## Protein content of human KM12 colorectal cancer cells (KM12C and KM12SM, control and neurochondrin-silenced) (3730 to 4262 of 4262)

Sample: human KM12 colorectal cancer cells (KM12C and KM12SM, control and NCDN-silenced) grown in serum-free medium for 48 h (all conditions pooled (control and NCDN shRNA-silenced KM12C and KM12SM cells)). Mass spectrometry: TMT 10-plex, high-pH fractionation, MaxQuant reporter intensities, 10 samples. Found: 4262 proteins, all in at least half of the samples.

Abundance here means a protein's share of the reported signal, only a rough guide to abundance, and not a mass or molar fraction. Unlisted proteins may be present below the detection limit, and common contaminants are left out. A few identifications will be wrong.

gene	protein	share (ppm)
FUT8	Alpha-(1,6)-fucosyltransferase	10
DDT/DDTL	D-dopachrome decarboxylase	10
MED24	Mediator of RNA polymerase II transcription subunit 24	10
PHC2/PHC3	Polyhomeotic-like protein 2	10
ZFP91	E3 ubiquitin-protein ligase ZFP91	10
RHOT2	Mitochondrial Rho GTPase 2	10
MANBA	Beta-mannosidase	10
LCK	Tyrosine-protein kinase Lck	10
ZMYND8	MYND-type zinc finger-containing chromatin reader ZMYND8	10
TNS3	Tensin-3	10
HIBADH	3-hydroxyisobutyrate dehydrogenase, mitochondrial	10
CST3	Cystatin-C	10
OSBPL2	Oxysterol-binding protein-related protein 2	10
PTPN9	Tyrosine-protein phosphatase non-receptor type 9	10
SHOC2	Leucine-rich repeat protein SHOC-2	10
MRPL54	Large ribosomal subunit protein mL54	10
LCLAT1	Lysocardiolipin acyltransferase 1	10
NFATC3/NFATC4/NFATC2/…	Nuclear factor of activated T-cells, cytoplasmic 3	10
ERCC5	DNA excision repair protein ERCC-5	10
RCL1	RNA 3'-terminal phosphate cyclase-like protein	9.9
CHD3	Chromodomain-helicase-DNA-binding protein 3	9.9
NCOR2	Nuclear receptor corepressor 2	9.9
FGD4	FYVE, RhoGEF and PH domain-containing protein 4	9.9
LYRM7	Complex III assembly factor LYRM7	9.9
CDC42EP1	Cdc42 effector protein 1	9.8
RIC8A	Chaperone Ric-8A	9.8
ELF3	ETS-related transcription factor Elf-3	9.8
PRXL2A	Peroxiredoxin-like 2A	9.7
HAUS3	HAUS augmin-like complex subunit 3	9.7
VEZF1	Vascular endothelial zinc finger 1	9.7
EML2	Echinoderm microtubule-associated protein-like 2	9.7
TRAPPC3	Trafficking protein particle complex subunit 3	9.6
PRRC2B	Protein PRRC2B	9.6
TRIP4	Activating signal cointegrator 1	9.6
CCDC186	Coiled-coil domain-containing protein 186	9.6
PIGT	GPI-anchor transamidase component PIGT	9.6
MCRS1	Microspherule protein 1	9.6
FUCA2	Plasma alpha-L-fucosidase	9.6
PLCD3	1-phosphatidylinositol 4,5-bisphosphate phosphodiesterase delta-3	9.5
APPL2	DCC-interacting protein 13-beta	9.5
USP32	Ubiquitin carboxyl-terminal hydrolase 32	9.5
DTNBP1	Dysbindin	9.4
MED12/MED12L	Mediator of RNA polymerase II transcription subunit 12	9.4
SPAG7	Sperm-associated antigen 7	9.4
GMEB2	Glucocorticoid modulatory element-binding protein 2	9.4
NMT2	Glycylpeptide N-tetradecanoyltransferase 2	9.4
MYO9B	Unconventional myosin-IXb	9.4
NSD3	Histone-lysine N-methyltransferase NSD3	9.4
PPP1R12C	Protein phosphatase 1 regulatory subunit 12C	9.3
IRF3	Interferon regulatory factor 3	9.3
UBA3	NEDD8-activating enzyme E1 catalytic subunit	9.3
AGMAT	Guanidino acid hydrolase, mitochondrial	9.3
SNAP23	Synaptosomal-associated protein 23	9.3
POMGNT1	Protein O-linked-mannose beta-1,2-N-acetylglucosaminyltransferase 1	9.2
LSM14A	Protein LSM14 homolog A	9.2
FMNL2/FMNL3	Formin-like protein 2	9.2
TAF5	Transcription initiation factor TFIID subunit 5	9.2
RAP2B	Ras-related protein Rap-2b	9.2
DOCK5	Dedicator of cytokinesis protein 5	9.2
CPSF3	Cleavage and polyadenylation specificity factor subunit 3	9.1
CTPS2	CTP synthase 2	9.1
WDR37	WD repeat-containing protein 37	9.1
VPS28	Vacuolar protein sorting-associated protein 28 homolog	9.1
CEP170B	Centrosomal protein of 170 kDa protein B	9.1
CNOT11	CCR4-NOT transcription complex subunit 11	9.1
CA13	Carbonic anhydrase 13	9
JMJD1C	Probable JmjC domain-containing histone demethylation protein 2C	9
TRMT61B	tRNA (adenine(58)-N(1))-methyltransferase, mitochondrial	9
CHD6	Chromodomain-helicase-DNA-binding protein 6	9
CRYL1	Lambda-crystallin homolog	8.9
RPP25	Ribonuclease P protein subunit p25	8.9
GNA11	Guanine nucleotide-binding protein subunit alpha-11	8.9
TRA2A	Transformer-2 protein homolog alpha	8.9
ORAI1	Calcium release-activated calcium channel protein 1	8.9
MACO1	Macoilin	8.9
BRCC3	Lys-63-specific deubiquitinase BRCC36	8.8
CAMK1D	Calcium/calmodulin-dependent protein kinase type 1D	8.8
TMED3	Transmembrane emp24 domain-containing protein 3	8.8
PROM1	Prominin-1	8.8
SLC30A7	Zinc transporter 7	8.7
WDR20	WD repeat-containing protein 20	8.7
C6orf89	Bombesin receptor-activated protein C6orf89	8.7
CFL2	Cofilin-2	8.7
SMAD4	Mothers against decapentaplegic homolog 4	8.6
HERC1	Probable E3 ubiquitin-protein ligase HERC1	8.6
UBE2C	Ubiquitin-conjugating enzyme E2 C	8.6
ORC1	Origin recognition complex subunit 1	8.6
KPNA3	Importin subunit alpha-4	8.6
WRAP53	Telomerase Cajal body protein 1	8.6
PARVB	Beta-parvin	8.5
TFB1M	Dimethyladenosine transferase 1, mitochondrial	8.5
TCAF1	TRPM8 channel-associated factor 1	8.5
HACD3	Very-long-chain (3R)-3-hydroxyacyl-CoA dehydratase 3	8.4
CUL4A	Cullin-4A	8.4
PALD1	Paladin	8.4
QRSL1	Glutamyl-tRNA(Gln) amidotransferase subunit A, mitochondrial	8.4
SEC24B	Protein transport protein Sec24B	8.4
EIF1AD	Probable RNA-binding protein EIF1AD	8.3
TAF7	Transcription initiation factor TFIID subunit 7	8.3
PCYOX1L	Prenylcysteine oxidase 1-like	8.3
PHKA2	Phosphorylase b kinase regulatory subunit alpha, liver isoform	8.3
NUP42	Nucleoporin NUP42	8.3
DNAJB4	DnaJ homolog subfamily B member 4	8.2
SLC20A2	Sodium-dependent phosphate transporter 2	8.2
LLGL1	Lethal(2) giant larvae protein homolog 1	8.2
OMA1	Metalloendopeptidase OMA1, mitochondrial	8.2
CFAP298	Cilia- and flagella-associated protein 298	8.2
PTCD1	Pentatricopeptide repeat-containing protein 1, mitochondrial	8.2
KBTBD2	Kelch repeat and BTB domain-containing protein 2	8.1
TNPO3	Transportin-3	8.1
MGLL	Monoglyceride lipase	8.1
GSDMD	Gasdermin-D	8.1
OTUD6B	Deubiquitinase OTUD6B	8
FIG4	Polyphosphoinositide phosphatase	8
GDAP2	Ganglioside-induced differentiation-associated protein 2	8
MOB4	MOB-like protein phocein	8
MTFMT	Methionyl-tRNA formyltransferase, mitochondrial	8
RAB11FIP1	Rab11 family-interacting protein 1	8
REG4	Regenerating islet-derived protein 4	8
NCAPD3	Condensin-2 complex subunit D3	8
EMC4	ER membrane protein complex subunit 4	8
PPOX	Protoporphyrinogen oxidase	8
C11orf68	UPF0696 protein C11orf68	7.9
OPA3	Optic atrophy 3 protein	7.9
ATP11B	Phospholipid-transporting ATPase IF	7.9
MKNK1	MAP kinase-interacting serine/threonine-protein kinase 1	7.9
DDX31	ATP-dependent DNA helicase DDX31	7.9
PPP2R5A	Serine/threonine-protein phosphatase 2A 56 kDa regulatory subunit alpha isoform	7.9
WDR55	WD repeat-containing protein 55	7.8
VPS33A	Vacuolar protein sorting-associated protein 33A	7.8
PSME4	Proteasome activator complex subunit 4	7.8
PIK3C3	Phosphatidylinositol 3-kinase catalytic subunit type 3	7.7
TAMM41	Phosphatidate cytidylyltransferase, mitochondrial	7.7
MET	Hepatocyte growth factor receptor	7.7
PIK3AP1	Phosphoinositide 3-kinase adapter protein 1	7.7
GOLGA1	Golgin subfamily A member 1	7.7
CENPU	Centromere protein U	7.7
CDC7	Cell division cycle 7-related protein kinase	7.6
MTR	Methionine synthase	7.6
CBX4	E3 SUMO-protein ligase CBX4	7.6
RMND1	Required for meiotic nuclear division protein 1 homolog	7.5
BPTF	Nucleosome-remodeling factor subunit BPTF	7.5
HMG20B	SWI/SNF-related matrix-associated actin-dependent regulator of chromatin subfamily E member 1-related	7.5
MEAK7	MTOR-associated protein MEAK7	7.4
TRIM56	E3 ubiquitin-protein ligase TRIM56	7.4
TMEM201	Transmembrane protein 201	7.4
MRPL55	Large ribosomal subunit protein mL55	7.3
LMAN2L	VIP36-like protein	7.3
CDH3	Cadherin-3	7.3
ERCC3	General transcription and DNA repair factor IIH helicase/translocase subunit XPB	7.3
CRYZL1	Quinone oxidoreductase-like protein 1	7.3
ARHGAP21	Rho GTPase-activating protein 21	7.3
NT5C2	Cytosolic purine 5'-nucleotidase	7.3
TCEAL1	Transcription elongation factor A protein-like 1	7.2
PAXX	Protein PAXX	7.2
UBR1	E3 ubiquitin-protein ligase UBR1	7.2
COPS7A	COP9 signalosome complex subunit 7a	7.2
CLP1	Polyribonucleotide 5'-hydroxyl-kinase Clp1	7.2
ATG16L1	Autophagy-related protein 16-1	7.1
POLA1	DNA polymerase alpha catalytic subunit	7.1
ANK1	Ankyrin-1	7.1
MTHFS	5-formyltetrahydrofolate cyclo-ligase	7.1
THG1L	Probable tRNA(His) guanylyltransferase	7.1
NUB1	NEDD8 ultimate buster 1	7.1
LANCL2	LanC-like protein 2	7.1
SGO1	Shugoshin 1	7
CXADR	Coxsackievirus and adenovirus receptor	7
TRMU	Mitochondrial tRNA-specific 2-thiouridylase 1	7
GDPD1	Lysophospholipase D GDPD1	7
PC	Pyruvate carboxylase, mitochondrial	6.9
HERC2	E3 ubiquitin-protein ligase HERC2	6.9
BRAT1	Integrator complex assembly factor BRAT1	6.9
TPP1	Tripeptidyl-peptidase 1	6.9
ACTR5	Actin-related protein 5	6.9
MRPL20	Large ribosomal subunit protein bL20m	6.8
NAGLU	Alpha-N-acetylglucosaminidase	6.8
DPP7	Dipeptidyl peptidase 2	6.8
NRDE2	Nuclear exosome regulator NRDE2	6.8
RPS6KA4	Ribosomal protein S6 kinase alpha-4	6.8
TYW1B/TYW1	S-adenosyl-L-methionine-dependent tRNA 4-demethylwyosine synthase TYW1B	6.7
ATP6V0A2	V-type proton ATPase 116 kDa subunit a 2	6.7
GPC4/GPC6	Glypican-4	6.7
MGST2	Microsomal glutathione S-transferase 2	6.7
MLST8	Target of rapamycin complex subunit LST8	6.7
TMEM131	Transmembrane protein 131	6.7
PIP4K2A	Phosphatidylinositol 5-phosphate 4-kinase type-2 alpha	6.7
MAPK8	Mitogen-activated protein kinase 8	6.7
ENDOD1	Endonuclease domain-containing 1 protein	6.6
JPT2	Jupiter microtubule associated homolog 2	6.6
COIL	Coilin	6.6
LIG4	DNA ligase 4	6.6
RABGEF1	Rab5 GDP/GTP exchange factor	6.6
INTS4	Integrator complex subunit 4	6.5
OTUD7B	OTU domain-containing protein 7B	6.5
C15orf40	UPF0235 protein C15orf40	6.5
TOR1A	Torsin-1A	6.5
POLE	DNA polymerase epsilon catalytic subunit A	6.5
TSPAN8	Tetraspanin-8	6.4
CMTR2	Cap-specific mRNA (nucleoside-2'-O-)-methyltransferase 2	6.4
NDUFB8	NADH dehydrogenase [ubiquinone] 1 beta subcomplex subunit 8, mitochondrial	6.4
BSDC1	BSD domain-containing protein 1	6.3
GINS2	DNA replication complex GINS protein PSF2	6.3
TJP3	Tight junction protein ZO-3	6.3
COX18	Cytochrome c oxidase assembly protein COX18, mitochondrial	6.3
ME3	NADP-dependent malic enzyme, mitochondrial	6.3
PDLIM1	PDZ and LIM domain protein 1	6.3
CCDC88A	Girdin	6.3
MTERF3	Transcription termination factor 3, mitochondrial	6.2
EED	Polycomb protein EED	6.2
COG8	Conserved oligomeric Golgi complex subunit 8	6.2
MYD88	Myeloid differentiation primary response protein MyD88	6.2
CGAS	Cyclic GMP-AMP synthase	6.2
PHF2	Lysine-specific demethylase PHF2	6.2
DDB2	DNA damage-binding protein 2	6.1
TEFM	Transcription elongation factor, mitochondrial	6.1
HSF1	Heat shock factor protein 1	6.1
NDC80	Kinetochore protein NDC80 homolog	6
MASTL	Serine/threonine-protein kinase greatwall	6
RBM5	RNA-binding protein 5	6
UBXN1	UBX domain-containing protein 1	6
GTF2H4	General transcription factor IIH subunit 4	6
CTDSPL2	CTD small phosphatase-like protein 2	6
GABARAPL2	Gamma-aminobutyric acid receptor-associated protein-like 2	6
SRA1	Steroid receptor RNA activator 1	5.9
IRF2BP2	Interferon regulatory factor 2-binding protein 2	5.9
PLD2	Phospholipase D2	5.9
MTMR1	Phosphatidylinositol-3-phosphate phosphatase MTMR1	5.9
PTPRE	Receptor-type tyrosine-protein phosphatase epsilon	5.9
AKAP9	A-kinase anchor protein 9	5.9
AP5M1	AP-5 complex subunit mu-1	5.9
TIMP1	Metalloproteinase inhibitor 1	5.9
NCOA7	Nuclear receptor coactivator 7	5.9
CRIPT	Cysteine-rich PDZ-binding protein	5.8
SDSL	Serine dehydratase-like	5.8
PEX14	Peroxisomal membrane protein PEX14	5.7
MTMR10	Myotubularin-related protein 10	5.7
FBXL6	F-box/LRR-repeat protein 6	5.7
UBE2T	Ubiquitin-conjugating enzyme E2 T	5.7
MEMO1	Protein MEMO1	5.7
MAEA	E3 ubiquitin-protein transferase MAEA	5.6
PTDSS2	Phosphatidylserine synthase 2	5.6
BAG3	BAG family molecular chaperone regulator 3	5.6
EXOSC9	Exosome complex component RRP45	5.5
POLR3C	DNA-directed RNA polymerase III subunit RPC3	5.4
MON1B	Vacuolar fusion protein MON1 homolog B	5.4
GNAQ	Guanine nucleotide-binding protein G(q) subunit alpha	5.4
APIP	Methylthioribulose-1-phosphate dehydratase	5.4
NECAP1	Adaptin ear-binding coat-associated protein 1	5.4
RAB2B	Ras-related protein Rab-2B	5.4
POLR1E	DNA-directed RNA polymerase I subunit RPA49	5.3
NAXE	NAD(P)H-hydrate epimerase	5.3
UBL4A	Ubiquitin-like protein 4A	5.3
ZCRB1	Zinc finger CCHC-type and RNA-binding motif-containing protein 1	5.3
ATPAF2	ATP synthase mitochondrial F1 complex assembly factor 2	5.2
NFRKB	Nuclear factor related to kappa-B-binding protein	5.2
ZNF48	Zinc finger protein 48	5.2
UBE2D3/UBE2D2	Ubiquitin-conjugating enzyme E2 D3	5.2
XPOT	Exportin-T	5.2
BCR	Breakpoint cluster region protein	5.2
TMED8	Protein TMED8	5.2
TOM1	Target of Myb1 membrane trafficking protein	5.1
DNTTIP1	Deoxynucleotidyltransferase terminal-interacting protein 1	5.1
TMEM263	Transmembrane protein 263	5.1
RNF2	E3 ubiquitin-protein ligase RING2	5.1
TC2N	Tandem C2 domains nuclear protein	5.1
REPIN1	DNA-binding protein REPIN1	5
STX17	Syntaxin-17	5
LCN2	Neutrophil gelatinase-associated lipocalin	5
TPCN1	Two pore channel protein 1	5
LCOR	Ligand-dependent corepressor	5
KLHDC4	Kelch domain-containing protein 4	5
PPL	Periplakin	5
COL6A1	Collagen alpha-1(VI) chain	5
DHX35	Probable ATP-dependent RNA helicase DHX35	4.9
RRP36	Ribosomal RNA processing protein 36 homolog	4.9
OASL	2'-5'-oligoadenylate synthase-like protein	4.9
SMG6	Telomerase-binding protein EST1A	4.9
GINS4	DNA replication complex GINS protein SLD5	4.8
SLC12A9	Solute carrier family 12 member 9	4.8
SLC30A1	Proton-coupled zinc antiporter SLC30A1	4.8
TMEM41B	Transmembrane protein 41B	4.8
SRI	Sorcin	4.8
ARHGEF5/ARHGEF35	Rho guanine nucleotide exchange factor 5	4.8
SUMF2	Inactive C-alpha-formylglycine-generating enzyme 2	4.8
CPTP	Ceramide-1-phosphate transfer protein	4.8
MRPL14	Large ribosomal subunit protein uL14m	4.8
SCAMP2	Secretory carrier-associated membrane protein 2	4.7
VARS2	Valine--tRNA ligase, mitochondrial	4.7
CASP6	Caspase-6	4.7
DGKE	Diacylglycerol kinase epsilon	4.7
OSTF1	Osteoclast-stimulating factor 1	4.7
TTI1	TELO2-interacting protein 1 homolog	4.6
WBP4	WW domain-binding protein 4	4.6
DENND2D	DENN domain-containing protein 2D	4.6
ARG2	Arginase-2, mitochondrial	4.5
AP5Z1	AP-5 complex subunit zeta-1	4.5
RNF214	RING finger protein 214	4.4
PISD	Phosphatidylserine decarboxylase proenzyme, mitochondrial	4.4
RABEPK	Rab9 effector protein with kelch motifs	4.4
NOTCH1	Neurogenic locus notch homolog protein 1	4.4
NEDD4	E3 ubiquitin-protein ligase NEDD4	4.4
FNBP4	Formin-binding protein 4	4.4
PNPLA4	Patatin-like phospholipase domain-containing protein 4	4.4
ANKRD11	Ankyrin repeat domain-containing protein 11	4.3
GNAI2/GNAI1	Guanine nucleotide-binding protein G(i) subunit alpha-2	4.3
FASTKD1	FAST kinase domain-containing protein 1, mitochondrial	4.3
TBCD	Tubulin-specific chaperone D	4.3
LRP8	Low-density lipoprotein receptor-related protein 8	4.3
SCRN3	Secernin-3	4.3
RIOX1	Ribosomal oxygenase 1	4.3
ERCC6L	DNA excision repair protein ERCC-6-like	4.3
BLVRA	Biliverdin reductase A	4.3
RIN1	Ras and Rab interactor 1	4.3
RPUSD2	Pseudouridylate synthase RPUSD2	4.3
TSC22D2	TSC22 domain family protein 2	4.3
PPIH	Peptidyl-prolyl cis-trans isomerase H	4.2
WDR26	WD repeat-containing protein 26	4.2
BACE2	Beta-secretase 2	4.2
RAB8B	Ras-related protein Rab-8B	4.2
PNPLA2	Patatin-like phospholipase domain-containing protein 2	4.2
BRAF	Serine/threonine-protein kinase B-raf	4.2
GTF3C2	General transcription factor 3C polypeptide 2	4.1
MORC3	MORC family CW-type zinc finger protein 3	4.1
PIGO	GPI ethanolamine phosphate transferase 3, catalytic subunit	4.1
DIS3L	DIS3-like exonuclease 1	4.1
SNX4	Sorting nexin-4	4.1
LAMA3	Laminin subunit alpha-3	4.1
NF2	Merlin	4.1
MTMR6	Phosphatidylinositol-3,5-bisphosphate 3-phosphatase MTMR6	4.1
CDC16	Cell division cycle protein 16 homolog	4
ARID4A	AT-rich interactive domain-containing protein 4A	4
RMC1	Regulator of MON1-CCZ1 complex	4
FPGS	Folylpolyglutamate synthase, mitochondrial	4
ARHGAP8	Rho GTPase-activating protein 8	4
ARHGEF12	Rho guanine nucleotide exchange factor 12	4
NDUFAF7	Protein arginine methyltransferase NDUFAF7, mitochondrial	4
TPRG1L	Tumor protein p63-regulated gene 1-like protein	4
TAF2	Transcription initiation factor TFIID subunit 2	4
MFN1	Mitofusin-1	3.9
PCSK9	Proprotein convertase subtilisin/kexin type 9	3.9
FAM136A	Protein FAM136A	3.9
PYCR3	Pyrroline-5-carboxylate reductase 3	3.9
C1GALT1C1	C1GALT1-specific chaperone 1	3.9
SKP1	S-phase kinase-associated protein 1	3.8
PDSS2	All trans-polyprenyl-diphosphate synthase PDSS2	3.8
CUSTOS	Protein CUSTOS	3.8
GNPDA2	Glucosamine-6-phosphate deaminase 2	3.8
PITHD1	PITH domain-containing protein 1	3.8
ITGA3	Integrin alpha-3	3.8
LGALS7	Galectin-7	3.7
SLCO4A1	Solute carrier organic anion transporter family member 4A1	3.7
PPP2R1B	Serine/threonine-protein phosphatase 2A 65 kDa regulatory subunit A beta isoform	3.7
WDR91	WD repeat-containing protein 91	3.7
MB21D2	Nucleotidyltransferase MB21D2	3.6
PRR14L	Protein PRR14L	3.6
DEF6	Differentially expressed in FDCP 6 homolog	3.6
MED14	Mediator of RNA polymerase II transcription subunit 14	3.6
GTPBP3	5-taurinomethyluridine-[tRNA] synthase subunit GTPB3, mitochondrial	3.6
SIRT5	NAD-dependent protein deacylase sirtuin-5, mitochondrial	3.5
TBC1D15	TBC1 domain family member 15	3.5
TPRKB	EKC/KEOPS complex subunit TPRKB	3.5
CXorf38	Uncharacterized protein CXorf38	3.5
FHIP2A	FHF complex subunit HOOK interacting protein 2A	3.5
BTBD8	BTB/POZ domain-containing protein 8	3.5
MMS19	MMS19 nucleotide excision repair protein homolog	3.5
TMT1B	Thiol S-methyltransferase TMT1B	3.5
CHCHD6	MICOS complex subunit MIC25	3.4
DIP2A	Disco-interacting protein 2 homolog A	3.4
PRKAR2B	cAMP-dependent protein kinase type II-beta regulatory subunit	3.4
NAB1	NGFI-A-binding protein 1	3.4
BOD1L1	Biorientation of chromosomes in cell division protein 1-like 1	3.4
RAB4B	Ras-related protein Rab-4B	3.3
DDX28	Probable ATP-dependent RNA helicase DDX28	3.3
EZH2	Histone-lysine N-methyltransferase EZH2	3.3
BABAM2	BRISC and BRCA1-A complex member 2	3.3
KDM4A	Lysine-specific demethylase 4A	3.2
SELENOI	Ethanolaminephosphotransferase 1	3.2
TBC1D22A	TBC1 domain family member 22A	3.2
GLT8D1	Glycosyltransferase 8 domain-containing protein 1	3.1
DAAM1	Disheveled-associated activator of morphogenesis 1	3.1
DUSP3	Dual specificity protein phosphatase 3	3.1
PGAP4	GPI-N-acetylgalactosamine transferase PGAP4	3
GGPS1	Geranylgeranyl pyrophosphate synthase	3
GTPBP1	GTP-binding protein 1	3
VPS51	Vacuolar protein sorting-associated protein 51 homolog	3
NEURL4	Neuralized-like protein 4	2.9
TUBGCP3	Gamma-tubulin complex component 3	2.9
ARHGEF10	Rho guanine nucleotide exchange factor 10	2.9
HPDL	4-hydroxyphenylpyruvate dioxygenase-like protein	2.9
MTBP	Mdm2-binding protein	2.8
EEIG2	EEIG family member 2	2.8
SLC27A1	Long-chain fatty acid transport protein 1	2.8
ACE	Angiotensin-converting enzyme	2.8
PPIE	Peptidyl-prolyl cis-trans isomerase E	2.7
GALNT1	Polypeptide N-acetylgalactosaminyltransferase 1	2.7
NCKIPSD	NCK-interacting protein with SH3 domain	2.7
RAB22A	Ras-related protein Rab-22A	2.7
IFNGR1	Interferon gamma receptor 1	2.7
TUBB3	Tubulin beta-3 chain	2.7
BECN1	Beclin-1	2.7
GABPA	GA-binding protein alpha chain	2.7
PAN3	PAN2-PAN3 deadenylation complex subunit PAN3	2.7
FAU	Ubiquitin-like FUBI-ribosomal protein eS30 fusion protein	2.7
MRPS2	Small ribosomal subunit protein uS2m	2.7
TMEM87B	Transmembrane protein 87B	2.7
KCTD9	BTB/POZ domain-containing protein KCTD9	2.6
LIAT1	Protein LIAT1	2.6
PRKAR1A	cAMP-dependent protein kinase type I-alpha regulatory subunit	2.6
HNMT	Histamine N-methyltransferase	2.6
CTTNBP2NL	CTTNBP2 N-terminal-like protein	2.6
TBC1D8B	TBC1 domain family member 8B	2.6
LPCAT3	Lysophospholipid acyltransferase 5	2.6
CDCA5	Sororin	2.6
PHACTR4	Phosphatase and actin regulator 4	2.5
AP4E1	AP-4 complex subunit epsilon-1	2.5
LMF2	Lipase maturation factor 2	2.5
UBN1	Ubinuclein-1	2.5
QSER1	Glutamine and serine-rich protein 1	2.5
HECTD1	E3 ubiquitin-protein ligase HECTD1	2.5
RMDN2	Regulator of microtubule dynamics protein 2	2.4
ZYX	Zyxin	2.4
ATG101	Autophagy-related protein 101	2.4
POLG	DNA polymerase subunit gamma-1	2.4
SAMD9	Sterile alpha motif domain-containing protein 9	2.3
GLCE	D-glucuronyl C5-epimerase	2.3
NUBP2	Cytosolic Fe-S cluster assembly factor NUBP2	2.3
RAD17	Cell cycle checkpoint protein RAD17	2.3
LSM2	U6 snRNA-associated Sm-like protein LSm2	2.3
GDF15	Growth/differentiation factor 15	2.2
GALNS	N-acetylgalactosamine-6-sulfatase	2.2
SKIC3	Superkiller complex protein 3	2.2
MCUB	Calcium uniporter regulatory subunit MCUb, mitochondrial	2.2
TSPAN6	Tetraspanin-6	2.2
SLC30A5	Proton-coupled zinc antiporter SLC30A5	2.2
AAR2	Protein AAR2 homolog	2.2
PEX1	Peroxisomal ATPase PEX1	2.1
UXS1	UDP-glucuronic acid decarboxylase 1	2.1
PARP2	Poly [ADP-ribose] polymerase 2	2.1
TFCP2	Alpha-globin transcription factor CP2	2.1
PCIF1	mRNA (2'-O-methyladenosine-N(6)-)-methyltransferase	2.1
GPN1	GPN-loop GTPase 1	2.1
COQ3	Ubiquinone biosynthesis O-methyltransferase, mitochondrial	2.1
DDA1	DET1- and DDB1-associated protein 1	2.1
MAP4K3	Mitogen-activated protein kinase kinase kinase kinase 3	2.1
CNOT9	CCR4-NOT transcription complex subunit 9	2.1
CAMSAP2	Calmodulin-regulated spectrin-associated protein 2	2.1
DICER1	Endoribonuclease Dicer	2.1
BRAP	BRCA1-associated protein	2.1
SENP1	Sentrin-specific protease 1	2
HINT2	Adenosine 5'-monophosphoramidase HINT2	2
SCPEP1	Retinoid-inducible serine carboxypeptidase	2
DYNLL1	Dynein light chain 1, cytoplasmic	2
ARHGEF28	Rho guanine nucleotide exchange factor 28	1.9
OCLN	Occludin	1.9
CAPZA2	F-actin-capping protein subunit alpha-2	1.9
DDR1	Epithelial discoidin domain-containing receptor 1	1.9
EHBP1L1	EH domain-binding protein 1-like protein 1	1.9
FRYL	Protein furry homolog-like	1.9
RREB1	Ras-responsive element-binding protein 1	1.9
RAB3GAP1	Rab3 GTPase-activating protein catalytic subunit	1.8
UBR2	E3 ubiquitin-protein ligase UBR2	1.8
RFX5	DNA-binding protein RFX5	1.8
RICTOR	Rapamycin-insensitive companion of mTOR	1.8
SPAST	Spastin	1.7
RAB3A	Ras-related protein Rab-3A	1.7
TOMM22	Mitochondrial import receptor subunit TOM22 homolog	1.7
PIH1D1	PIH1 domain-containing protein 1	1.7
YIPF3	Protein YIPF3	1.7
PTPRK	Receptor-type tyrosine-protein phosphatase kappa	1.7
ACOT11	Acyl-coenzyme A thioesterase 11	1.7
DSG3	Desmoglein-3	1.7
DMXL1	DmX-like protein 1	1.7
HTT	Huntingtin	1.7
GRAMD4	GRAM domain-containing protein 4	1.7
KMT2A	Histone-lysine N-methyltransferase 2A	1.6
GON4L	GON-4-like protein	1.6
RXRB	Retinoic acid receptor RXR-beta	1.5
MLYCD	Malonyl-CoA decarboxylase, mitochondrial	1.5
XPO4	Exportin-4	1.5
PPP1R9B	Neurabin-2	1.5
MIDEAS	Mitotic deacetylase-associated SANT domain protein	1.5
AP2S1	AP-2 complex subunit sigma	1.5
LRWD1	Leucine-rich repeat and WD repeat-containing protein 1	1.5
YEATS2	YEATS domain-containing protein 2	1.4
TESC	Calcineurin B homologous protein 3	1.4
CMPK2	UMP-CMP kinase 2, mitochondrial	1.4
SC5D	Lathosterol oxidase	1.3
MSTO1	Protein misato homolog 1	1.3
NUP43	Nucleoporin Nup43	1.3
VAMP7	Vesicle-associated membrane protein 7	1.3
PRR14	Proline-rich protein 14	1.3
MLLT1	Protein ENL	1.2
PRMT3	Protein arginine N-methyltransferase 3	1.2
ARHGAP19	Rho GTPase-activating protein 19	1.2
HS2ST1	Heparan sulfate 2-O-sulfotransferase 1	1.2
DLGAP4	Disks large-associated protein 4	1.1
RHOB	Rho-related GTP-binding protein RhoB	1.1
FOCAD	Focadhesin	1.1
MRPL49	Large ribosomal subunit protein mL49	1.1
WASHC2A/WASHC2C	WASH complex subunit 2A	1.1
AIFM2	Ferroptosis suppressor protein 1	1
PUS7L	Pseudouridylate synthase PUS7L	1
AP1S1	AP-1 complex subunit sigma-1A	1
NUCB2	Nucleobindin-2	0.99
RAB9A	Ras-related protein Rab-9A	0.98
TANC1	Protein TANC1	0.97
TRAPPC4	Trafficking protein particle complex subunit 4	0.89
AAGAB	Alpha- and gamma-adaptin-binding protein p34	0.87
CCNA2	Cyclin-A2	0.86
PRKCI	Protein kinase C iota type	0.85
TBPL1	TATA box-binding protein-like 1	0.81
GSTCD	Glutathione S-transferase C-terminal domain-containing protein	0.81
LAMA5	Laminin subunit alpha-5	0.81
RCC1L	RCC1-like G exchanging factor-like protein	0.77
MTFR1	Mitochondrial fission regulator 1	0.74
BPGM	Bisphosphoglycerate mutase	0.74
ARRDC1	Arrestin domain-containing protein 1	0.73
ATP13A2	Polyamine-transporting ATPase 13A2	0.73
VPS8	Vacuolar protein sorting-associated protein 8 homolog	0.72
LAMTOR1	Ragulator complex protein LAMTOR1	0.69
TRMT61A	tRNA (adenine(58)-N(1))-methyltransferase catalytic subunit TRMT61A	0.68
FAM111A	Serine protease FAM111A	0.68
ABHD16A	Phosphatidylserine lipase ABHD16A	0.67
MT-ATP6	ATP synthase F(0) complex subunit a	0.63
OCRL	Inositol polyphosphate 5-phosphatase OCRL	0.54
SUGP1	SURP and G-patch domain-containing protein 1	0.54
JPH1	Junctophilin-1	0.52
PIGU	GPI-anchor transamidase component PIGU	0.49
RNASEL	2-5A-dependent ribonuclease	0.47
EXOSC5	Exosome complex component RRP46	0.45
PARS2	Probable proline--tRNA ligase, mitochondrial	0.43
HID1	Protein HID1	0.42
PDE8A	High affinity cAMP-specific and IBMX-insensitive 3',5'-cyclic phosphodiesterase 8A	0.37